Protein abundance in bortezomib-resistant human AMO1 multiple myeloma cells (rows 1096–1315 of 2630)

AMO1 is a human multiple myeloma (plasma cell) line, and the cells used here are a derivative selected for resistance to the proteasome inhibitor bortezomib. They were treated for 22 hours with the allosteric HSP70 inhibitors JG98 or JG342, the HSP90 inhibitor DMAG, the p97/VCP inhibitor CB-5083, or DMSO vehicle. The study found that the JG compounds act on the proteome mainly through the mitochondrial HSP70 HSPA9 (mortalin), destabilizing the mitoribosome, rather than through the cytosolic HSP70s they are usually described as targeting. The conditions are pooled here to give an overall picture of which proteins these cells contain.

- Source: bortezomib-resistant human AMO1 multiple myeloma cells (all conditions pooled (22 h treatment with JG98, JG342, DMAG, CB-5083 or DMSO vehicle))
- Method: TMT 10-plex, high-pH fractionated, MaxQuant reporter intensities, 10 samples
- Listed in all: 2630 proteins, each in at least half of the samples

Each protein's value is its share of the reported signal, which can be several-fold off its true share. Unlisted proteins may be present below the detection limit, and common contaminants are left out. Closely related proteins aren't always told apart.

ARPC3 (Actin-related protein 2/3 complex subunit 3) [O15145]: 170 ppm; TWF2 (Twinfilin-2) [Q6IBS0]: 170 ppm; SULT1A1/SULT1A2/SULT1A4/… (Sulfotransferase 1A1) [P50225]: 170 ppm; CPNE3 (Copine-3) [O75131]: 170 ppm; CHAF1A (Chromatin assembly factor 1 subunit A) [Q13111]: 170 ppm; DNAJC2 (DnaJ homolog subfamily C member 2) [Q99543]: 170 ppm; MTHFD1L (Monofunctional C1-tetrahydrofolate synthase, mitochondrial) [Q6UB35]: 170 ppm; PPP1R10 (Serine/threonine-protein phosphatase 1 regulatory subunit 10) [Q96QC0]: 170 ppm; ZNF326 (DBIRD complex subunit ZNF326) [Q5BKZ1]: 170 ppm; TMX1 (Thioredoxin-related transmembrane protein 1) [Q9H3N1]: 170 ppm; PALS2 (Protein PALS2) [Q9NZW5]: 160 ppm; SEPTIN9 (Septin-9) [Q9UHD8]: 160 ppm; MYCBP (c-Myc-binding protein) [Q99417]: 160 ppm; LACTB2 (Endoribonuclease LACTB2) [Q53H82]: 160 ppm; CIAPIN1 (Anamorsin) [Q6FI81]: 160 ppm; DIAPH1 (Protein diaphanous homolog 1) [O60610]: 160 ppm.
SUMO1 (Small ubiquitin-related modifier 1) [P63165]: 160 ppm; COA7 (Cytochrome c oxidase assembly factor 7) [Q96BR5]: 160 ppm; DBNL (Drebrin-like protein) [Q9UJU6]: 160 ppm; SERPINH1 (Serpin H1) [P50454]: 160 ppm; NES (Nestin) [P48681]: 160 ppm; NDUFB10 (NADH dehydrogenase [ubiquinone] 1 beta subcomplex subunit 10) [O96000]: 160 ppm; PDS5B (Sister chromatid cohesion protein PDS5 homolog B) [Q9NTI5]: 160 ppm; LIN7C (Protein lin-7 homolog C) [Q9NUP9]: 160 ppm; RPP25 (Ribonuclease P protein subunit p25) [Q9BUL9]: 160 ppm; PRKRA (Interferon-inducible double-stranded RNA-dependent protein kinase activator A) [O75569]: 160 ppm; MRPL15 (Large ribosomal subunit protein uL15m) [Q9P015]: 160 ppm; PRPF40A (Pre-mRNA-processing factor 40 homolog A) [O75400]: 160 ppm; BUD31 (Protein BUD31 homolog) [P41223]: 160 ppm; CSTF2 (Cleavage stimulation factor subunit 2) [P33240]: 160 ppm; ASMTL (Probable bifunctional dTTP/UTP pyrophosphatase/methyltransferase protein) [O95671]: 160 ppm; PUM3 (Pumilio homolog 3) [Q15397]: 160 ppm.
RRP12 (RRP12-like protein) [Q5JTH9]: 160 ppm; SURF6 (Surfeit locus protein 6) [O75683]: 160 ppm; ARPC4 (Actin-related protein 2/3 complex subunit 4) [P59998]: 160 ppm; CMC2 (COX assembly mitochondrial protein 2 homolog) [Q9NRP2]: 160 ppm; RPS26 (Small ribosomal subunit protein eS26) [P62854]: 160 ppm; GTF2E1 (General transcription factor IIE subunit 1) [P29083]: 160 ppm; DNPH1 (5-hydroxymethyl-dUMP N-hydrolase) [O43598]: 160 ppm; KPNA2 (Importin subunit alpha-1) [P52292]: 160 ppm; PNPO (Pyridoxine-5'-phosphate oxidase) [Q9NVS9]: 160 ppm; CLINT1 (Clathrin interactor 1) [Q14677]: 160 ppm; NUP98 (Nuclear pore complex protein Nup98-Nup96) [P52948]: 160 ppm; DYNC1LI1 (Cytoplasmic dynein 1 light intermediate chain 1) [Q9Y6G9]: 160 ppm; FXR1 (RNA-binding protein FXR1) [P51114]: 160 ppm; LETM1 (Mitochondrial proton/calcium exchanger protein) [O95202]: 160 ppm; CHMP4A (Charged multivesicular body protein 4a) [Q9BY43]: 160 ppm; SSX2 (Protein SSX2) [Q16385]: 150 ppm.
REXO2 (Oligoribonuclease, mitochondrial) [Q9Y3B8]: 150 ppm; DKC1 (H/ACA ribonucleoprotein complex subunit DKC1) [O60832]: 150 ppm; MRRF (Ribosome-recycling factor, mitochondrial) [Q96E11]: 150 ppm; SNRPF (Small nuclear ribonucleoprotein F) [P62306]: 150 ppm; GPKOW (G-patch domain and KOW motifs-containing protein) [Q92917]: 150 ppm; POLR2B (DNA-directed RNA polymerase II subunit RPB2) [P30876]: 150 ppm; UNC45A (Protein unc-45 homolog A) [Q9H3U1]: 150 ppm; TIMM8A (Mitochondrial import inner membrane translocase subunit Tim8 A) [O60220]: 150 ppm; DDX54 (ATP-dependent RNA helicase DDX54) [Q8TDD1]: 150 ppm; PGP (Glycerol-3-phosphate phosphatase) [A6NDG6]: 150 ppm; TIAL1 (Nucleolysin TIAR) [Q01085]: 150 ppm; ATP5PF (ATP synthase peripheral stalk subunit F6, mitochondrial) [P18859]: 150 ppm; NDUFS8 (NADH dehydrogenase [ubiquinone] iron-sulfur protein 8, mitochondrial) [O00217]: 150 ppm; MLEC (Malectin) [Q14165]: 150 ppm; KIF21A (Kinesin-like protein KIF21A) [Q7Z4S6]: 150 ppm; PRDX4 (Peroxiredoxin-4) [Q13162]: 150 ppm.
ZC2HC1A (Zinc finger C2HC domain-containing protein 1A) [Q96GY0]: 150 ppm; EPB41L2 (Band 4.1-like protein 2) [O43491]: 150 ppm; SNAP29 (Synaptosomal-associated protein 29) [O95721]: 150 ppm; RPL39P5/RPL39 (Putative ribosomal protein eL39-like 5) [Q59GN2]: 150 ppm; PRRC2A (Protein PRRC2A) [P48634]: 150 ppm; SDF2 (Stromal cell-derived factor 2) [Q99470]: 150 ppm; UPF1 (Regulator of nonsense transcripts 1) [Q92900]: 150 ppm; CCAR1 (Cell division cycle and apoptosis regulator protein 1) [Q8IX12]: 150 ppm; ARFGAP2 (ADP-ribosylation factor GTPase-activating protein 2) [Q8N6H7]: 150 ppm; PRMT5 (Protein arginine N-methyltransferase 5) [O14744]: 150 ppm; CWC22 (Pre-mRNA-splicing factor CWC22 homolog) [Q9HCG8]: 150 ppm; PURB (Transcriptional regulator protein Pur-beta) [Q96QR8]: 150 ppm; ICAM1 (Intercellular adhesion molecule 1) [P05362]: 150 ppm; C8orf33 (UPF0488 protein C8orf33) [Q9H7E9]: 150 ppm; FLII (Protein flightless-1 homolog) [Q13045]: 150 ppm; NDC80 (Kinetochore protein NDC80 homolog) [O14777]: 150 ppm.
CLIC4 (Chloride intracellular channel protein 4) [Q9Y696]: 150 ppm; EP400 (E1A-binding protein p400) [Q96L91]: 150 ppm; ANXA7 (Annexin A7) [P20073]: 150 ppm; TRMT6 (tRNA (adenine(58)-N(1))-methyltransferase non-catalytic subunit TRM6) [Q9UJA5]: 150 ppm; PCYT1A (Choline-phosphate cytidylyltransferase A) [P49585]: 150 ppm; MRPS12 (Small ribosomal subunit protein uS12m) [O15235]: 150 ppm; AASDHPPT (L-aminoadipate-semialdehyde dehydrogenase-phosphopantetheinyl transferase) [Q9NRN7]: 150 ppm; SCAMP3 (Secretory carrier-associated membrane protein 3) [O14828]: 150 ppm; CTPS1 (CTP synthase 1) [P17812]: 150 ppm; TXLNG (Gamma-taxilin) [Q9NUQ3]: 150 ppm; BTF3L4 (Transcription factor BTF3 homolog 4) [Q96K17]: 150 ppm; ELL (RNA polymerase II elongation factor ELL) [P55199]: 150 ppm; CKAP2 (Cytoskeleton-associated protein 2) [Q8WWK9]: 150 ppm; GRSF1 (G-rich sequence factor 1) [Q12849]: 150 ppm; SH3BGRL3 (SH3 domain-binding glutamic acid-rich-like protein 3) [Q9H299]: 140 ppm; DCTPP1 (dCTP pyrophosphatase 1) [Q9H773]: 140 ppm.
RBM5 (RNA-binding protein 5) [P52756]: 140 ppm; CWC15 (Spliceosome-associated protein CWC15 homolog) [Q9P013]: 140 ppm; TYMS (Thymidylate synthase) [P04818]: 140 ppm; PSMB1 (Proteasome subunit beta type-1) [P20618]: 140 ppm; EXOSC1 (Exosome complex component CSL4) [Q9Y3B2]: 140 ppm; IST1 (IST1 homolog) [P53990]: 140 ppm; GTSF1 (Gametocyte-specific factor 1) [Q8WW33]: 140 ppm; PSME3IP1 (PSME3-interacting protein) [Q9GZU8]: 140 ppm; CPSF7 (Cleavage and polyadenylation specificity factor subunit 7) [Q8N684]: 140 ppm; CPSF2 (Cleavage and polyadenylation specificity factor subunit 2) [Q9P2I0]: 140 ppm; RPRD1B (Regulation of nuclear pre-mRNA domain-containing protein 1B) [Q9NQG5]: 140 ppm; DECR1 (2,4-dienoyl-CoA reductase [(3E)-enoyl-CoA-producing], mitochondrial) [Q16698]: 140 ppm; MRPL9 (Large ribosomal subunit protein bL9m) [Q9BYD2]: 140 ppm; SYAP1 (Synapse-associated protein 1) [Q96A49]: 140 ppm; KIAA1143 (Uncharacterized protein KIAA1143) [Q96AT1]: 140 ppm; TRMT112 (Multifunctional methyltransferase subunit TRM112-like protein) [Q9UI30]: 140 ppm.
GDI1 (Rab GDP dissociation inhibitor alpha) [P31150]: 140 ppm; CLPP (ATP-dependent Clp protease proteolytic subunit, mitochondrial) [Q16740]: 140 ppm; PSMD8 (26S proteasome non-ATPase regulatory subunit 8) [P48556]: 140 ppm; VTI1B (Vesicle transport through interaction with t-SNAREs homolog 1B) [Q9UEU0]: 140 ppm; XRN2 (5'-3' exoribonuclease 2) [Q9H0D6]: 140 ppm; POLE3 (DNA polymerase epsilon subunit 3) [Q9NRF9]: 140 ppm; QKI (KH domain-containing RNA-binding protein QKI) [Q96PU8]: 140 ppm; MAT2B (Methionine adenosyltransferase 2 subunit beta) [Q9NZL9]: 140 ppm; PPP3CA/PPP3CB (Protein phosphatase 3 catalytic subunit alpha) [Q08209]: 140 ppm; GPX4 (Phospholipid hydroperoxide glutathione peroxidase GPX4) [P36969]: 140 ppm; DNAJC19 (Mitochondrial import inner membrane translocase subunit TIM14) [Q96DA6]: 140 ppm; CCDC47 (PAT complex subunit CCDC47) [Q96A33]: 140 ppm; H2AX (Histone H2AX) [P16104]: 140 ppm; STT3B (Dolichyl-diphosphooligosaccharide--protein glycosyltransferase subunit STT3B) [Q8TCJ2]: 140 ppm; DSTN (Destrin) [P60981]: 140 ppm; EIF2A (Eukaryotic translation initiation factor 2A) [Q9BY44]: 140 ppm.
GTF2F1 (General transcription factor IIF subunit 1) [P35269]: 140 ppm; FRG1 (Protein FRG1) [Q14331]: 140 ppm; OCIAD2 (OCIA domain-containing protein 2) [Q56VL3]: 140 ppm; ARFGAP3 (ADP-ribosylation factor GTPase-activating protein 3) [Q9NP61]: 140 ppm; SH3KBP1 (SH3 domain-containing kinase-binding protein 1) [Q96B97]: 140 ppm; FAM136A (Protein FAM136A) [Q96C01]: 140 ppm; HNRNPH2 (Heterogeneous nuclear ribonucleoprotein H2) [P55795]: 140 ppm; CUTA (Protein CutA) [O60888]: 140 ppm; TOMM34 (Mitochondrial import receptor subunit TOM34) [Q15785]: 140 ppm; CHERP (Calcium homeostasis endoplasmic reticulum protein) [Q8IWX8]: 140 ppm; PGRMC2 (Membrane-associated progesterone receptor component 2) [O15173]: 140 ppm; CALU (Calumenin) [O43852]: 140 ppm; STOM (Stomatin) [P27105]: 140 ppm; UBE2M (NEDD8-conjugating enzyme Ubc12) [P61081]: 140 ppm; PDIA5 (Protein disulfide-isomerase A5) [Q14554]: 140 ppm; YWHAG (14-3-3 protein gamma) [P61981]: 140 ppm.
MRPS22 (Small ribosomal subunit protein mS22) [P82650]: 130 ppm; CFDP1 (Craniofacial development protein 1) [Q9UEE9]: 130 ppm; ECI1 (Enoyl-CoA delta isomerase 1, mitochondrial) [P42126]: 130 ppm; SRP54 (Signal recognition particle subunit SRP54) [P61011]: 130 ppm; COPB1 (Coatomer subunit beta) [P53618]: 130 ppm; SNRNP200 (U5 small nuclear ribonucleoprotein 200 kDa helicase) [O75643]: 130 ppm; RBM42 (RNA-binding protein 42) [Q9BTD8]: 130 ppm; SPTAN1 (Spectrin alpha chain, non-erythrocytic 1) [Q13813]: 130 ppm; STOML2 (Stomatin-like protein 2, mitochondrial) [Q9UJZ1]: 130 ppm; USO1 (General vesicular transport factor p115) [O60763]: 130 ppm; PFDN4 (Prefoldin subunit 4) [Q9NQP4]: 130 ppm; VCL (Vinculin) [P18206]: 130 ppm; NTPCR (Cancer-related nucleoside-triphosphatase) [Q9BSD7]: 130 ppm; TIMM10 (Mitochondrial import inner membrane translocase subunit Tim10) [P62072]: 130 ppm; SLC4A1AP (Kanadaptin) [Q9BWU0]: 130 ppm; RBM4 (RNA-binding protein 4) [Q9BWF3]: 130 ppm.
EIF4A3 (Eukaryotic initiation factor 4A-III) [P38919]: 130 ppm; RAB1A (Ras-related protein Rab-1A) [P62820]: 130 ppm; ATP1A1 (Sodium/potassium-transporting ATPase subunit alpha-1) [P05023]: 130 ppm; EIF3H (Eukaryotic translation initiation factor 3 subunit H) [O15372]: 130 ppm; HUWE1 (E3 ubiquitin-protein ligase HUWE1) [Q7Z6Z7]: 130 ppm; UBR7 (Putative E3 ubiquitin-protein ligase UBR7) [Q8N806]: 130 ppm; USP14 (Ubiquitin carboxyl-terminal hydrolase 14) [P54578]: 130 ppm; DR1 (Protein Dr1) [Q01658]: 130 ppm; CSRP3 (Cysteine and glycine-rich protein 3) [P50461]: 130 ppm; TXNDC17 (Thioredoxin domain-containing protein 17) [Q9BRA2]: 130 ppm; CAT (Catalase) [P04040]: 130 ppm; ZGPAT (Zinc finger CCCH-type with G patch domain-containing protein) [Q8N5A5]: 130 ppm; COPB2 (Coatomer subunit beta') [P35606]: 130 ppm; MRPS16 (Small ribosomal subunit protein bS16m) [Q9Y3D3]: 130 ppm; TRIM25 (E3 ubiquitin/ISG15 ligase TRIM25) [Q14258]: 130 ppm; SLAIN2 (SLAIN motif-containing protein 2) [Q9P270]: 130 ppm.
SNX2 (Sorting nexin-2) [O60749]: 130 ppm; CUL1 (Cullin-1) [Q13616]: 130 ppm; SRP19 (Signal recognition particle 19 kDa protein) [P09132]: 130 ppm; GTF2F2 (General transcription factor IIF subunit 2) [P13984]: 130 ppm; NDUFAF2 (NADH dehydrogenase [ubiquinone] 1 alpha subcomplex assembly factor 2) [Q8N183]: 130 ppm; MRPS17 (Small ribosomal subunit protein uS17m) [Q9Y2R5]: 130 ppm; SNX1 (Sorting nexin-1) [Q13596]: 130 ppm; HMBS (Porphobilinogen deaminase) [P08397]: 130 ppm; NAXE (NAD(P)H-hydrate epimerase) [Q8NCW5]: 120 ppm; LAMP1 (Lysosome-associated membrane glycoprotein 1) [P11279]: 120 ppm; NSUN5 (28S rRNA (cytosine-C(5))-methyltransferase) [Q96P11]: 120 ppm; AGK (Acylglycerol kinase, mitochondrial) [Q53H12]: 120 ppm; LRPAP1 (Alpha-2-macroglobulin receptor-associated protein) [P30533]: 120 ppm; OAT (Ornithine aminotransferase, mitochondrial) [P04181]: 120 ppm; AKR1A1 (Aldo-keto reductase family 1 member A1) [P14550]: 120 ppm; FOXK1 (Forkhead box protein K1) [P85037]: 120 ppm.
NDUFA6 (NADH dehydrogenase [ubiquinone] 1 alpha subcomplex subunit 6) [P56556]: 120 ppm; ACADVL (Very long-chain specific acyl-CoA dehydrogenase, mitochondrial) [P49748]: 120 ppm; IFI30 (Gamma-interferon-inducible lysosomal thiol reductase) [P13284]: 120 ppm; SNX18 (Sorting nexin-18) [Q96RF0]: 120 ppm; HMOX2 (Heme oxygenase 2) [P30519]: 120 ppm; MRPL45 (Large ribosomal subunit protein mL45) [Q9BRJ2]: 120 ppm; RBM27 (RNA-binding protein 27) [Q9P2N5]: 120 ppm; UBQLN4 (Ubiquilin-4) [Q9NRR5]: 120 ppm; GRWD1 (Glutamate-rich WD repeat-containing protein 1) [Q9BQ67]: 120 ppm; ADSL (Adenylosuccinate lyase) [P30566]: 120 ppm; PMPCA (Mitochondrial-processing peptidase subunit alpha) [Q10713]: 120 ppm; RRP9 (U3 small nucleolar RNA-interacting protein 2) [O43818]: 120 ppm; PRPF18 (Pre-mRNA-splicing factor 18) [Q99633]: 120 ppm; PRKAR2A (cAMP-dependent protein kinase type II-alpha regulatory subunit) [P13861]: 120 ppm; CWC27 (Spliceosome-associated protein CWC27 homolog) [Q6UX04]: 120 ppm; POLR2A (DNA-directed RNA polymerase II subunit RPB1) [P24928]: 120 ppm.
ASNS (Asparagine synthetase [glutamine-hydrolyzing]) [P08243]: 120 ppm; GINS4 (DNA replication complex GINS protein SLD5) [Q9BRT9]: 120 ppm; MRPL47 (Large ribosomal subunit protein uL29m) [Q9HD33]: 120 ppm; TTN (Titin) [Q8WZ42]: 120 ppm; KPNA1 (Importin subunit alpha-5) [P52294]: 120 ppm; MTPN (Myotrophin) [P58546]: 120 ppm; UBR4 (E3 ubiquitin-protein ligase UBR4) [Q5T4S7]: 120 ppm; FAHD2A/FAHD2B (Oxaloacetate tautomerase FAHD2A, mitochondrial) [Q96GK7]: 120 ppm; GOLPH3L (Golgi phosphoprotein 3-like) [Q9H4A5]: 120 ppm; TSR1 (Pre-rRNA-processing protein TSR1 homolog) [Q2NL82]: 120 ppm; NOP14 (Nucleolar protein 14) [P78316]: 120 ppm; DUSP3 (Dual specificity protein phosphatase 3) [P51452]: 120 ppm.